Arabidopsis thaliana ACA8 (Calcium-transporting ATPase 8, plasma membrane-type)

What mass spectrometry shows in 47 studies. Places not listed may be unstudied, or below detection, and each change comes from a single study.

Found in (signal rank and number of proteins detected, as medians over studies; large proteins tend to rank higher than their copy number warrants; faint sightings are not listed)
root	no. 430 of 5700 (6 studies, 240 to 920)
mature pollen	no. 550 of 3700 (1 study)
seed	no. 940 of 7800 (1 study)
leaf trichomes	no. 490 of 940 (1 study)
embryo	no. 690 of 1900 (1 study)
cultured cells	no. 1200 of 5100 (2 studies, 1000 to 1400)
dry seed	no. 1100 of 2800 (1 study)
cell suspension culture	no. 1500 of 4800 (1 study)
rosette	no. 1300 of 3600 (2 studies, 950 to 1700)
leaf	no. 1300 of 3100 (5 studies, 740 to 1500)
seedling	no. 1600 of 4500 (12 studies, middle half 1100 to 2100)
shoot	no. 1700 of 4400 (5 studies, 900 to 2500)
whole plant	no. 2300 of 4600 (5 studies, 1100 to 2700)

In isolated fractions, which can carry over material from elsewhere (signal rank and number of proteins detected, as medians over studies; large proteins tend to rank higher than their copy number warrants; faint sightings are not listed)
root, plasma membrane	no. 41 of 4800 (1 study)
cultured cells, clathrin-coated vesicles	no. 130 of 3400 (1 study)
inflorescence, nuclei-enriched extract	no. 190 of 3200 (1 study)
seed, polysomes	no. 410 of 5300 (1 study)
seed, monosomes	no. 1200 of 6300 (1 study)

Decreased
leaves of 28-day-old Arabidopsis thaliana plants | pNHP1 line vs wild type | 1.5-fold (n=3)
leaves of 28-day-old Arabidopsis thaliana plants | pNHP2 line vs wild type | 1.9-fold (n=3)
roots of 14-day-old Arabidopsis thaliana seedlings grown on MS Gelzan plates | proUBQ10::sfGFP-MfnG (OMY-producing) vs wild type | 1.8-fold (n=3)
seeds of Arabidopsis thaliana accession Cvi-0 | imbibed (48 h) vs after-ripened seeds, monosomal fraction | 1.7-fold (n=3)
whole Arabidopsis thaliana plants | var1-1 mutant vs wild type, under cold stress at 12 °C | 2.7-fold (n=3)
shoots of 14-day-old Arabidopsis thaliana seedlings grown on MS Gelzan plates | proUBQ10::sfGFP-MfnG (OMY-producing) vs wild type | 1.6-fold (n=3)
Arabidopsis thaliana plants | carbon starvation vs control with carbon, in atg7 knockout | 2.1-fold (n=4)
Arabidopsis thaliana plants | nitrogen starvation vs control with nitrogen, in atg7 knockout | 1.7-fold (n=4)

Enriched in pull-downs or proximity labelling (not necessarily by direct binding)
anti-GFP pull-downs from rosettes of 5-week-old Arabidopsis thaliana Col-0 plants | FER-GFP pull-down vs Lti6b-GFP pull-down, both Silwet mock treated | 2.5-fold (n=4)
streptavidin pull-downs from biotin-treated rhm1-1 mutant seedlings expressing TurboID-YFP-LTI6b vs streptavidin pull-downs from biotin-treated rhm1-1 mutant seedlings without TurboID construct | TurboID-YFP-LTI6b pull-down vs untagged rhm1-1 background | 13-fold (n=3)
streptavidin pull-downs from 7-day-old Arabidopsis thaliana seedlings expressing TurboID-Venus-ROP6 vs streptavidin pull-downs from 7-day-old Arabidopsis thaliana seedlings expressing TurboID-YFP | TurboID-ROP6 pull-down vs TurboID-YFP alone, both mock-treated | 13-fold (n=3)
miniTurbo proximity-labelling pull-downs from Arabidopsis thaliana seedlings | NRL5-miniTurbo pull-down vs promoter-only YFP-miniTurbo, both on control plates | 3.2-fold (n=6)
miniTurbo proximity-labelling pull-downs from Arabidopsis thaliana seedlings | NRL5-miniTurbo pull-down vs promoter-only YFP-miniTurbo, both under low water potential | 2.6-fold (n=4)
miniTurbo proximity-labelling pull-downs from Arabidopsis thaliana seedlings | NRL5 P335L-miniTurbo pull-down vs promoter-only YFP-miniTurbo, both on control plates | 3-fold (n=6)

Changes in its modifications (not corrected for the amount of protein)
K320 ubiquitination (K-ε-GG) (Q9LF79): 10-day-old Arabidopsis thaliana seedlings | dexamethasone (10 µM, 6 h, VND7 induction) vs mock, in VND7-VP16-GR line | 1.5-fold higher (n=4)
S19 phosphorylation (Q9LF79): Arabidopsis thaliana suspension cell cultures | phosphate vs phosphate-starved | 7.2-fold higher (n=4)
S19 phosphorylation (Q9LF79): Arabidopsis thaliana suspension cell cultures | phosphite vs phosphate-starved | 3.3-fold higher (n=3)
S22 phosphorylation (Q9LF79): Arabidopsis thaliana suspension cell cultures | phosphate vs phosphate-starved | 2.3-fold higher (n=4)
T31 phosphorylation (Q9LF79): Arabidopsis thaliana suspension cell cultures | phosphate vs phosphate-starved | 3.4-fold higher (n=4)
Y33 phosphorylation (Q9LF79): Arabidopsis thaliana suspension cell cultures | phosphate vs phosphate-starved | 3.7-fold higher (n=4)
Y33 phosphorylation (Q9LF79): Arabidopsis thaliana suspension cell cultures | phosphite vs phosphate-starved | 2.2-fold higher (n=3)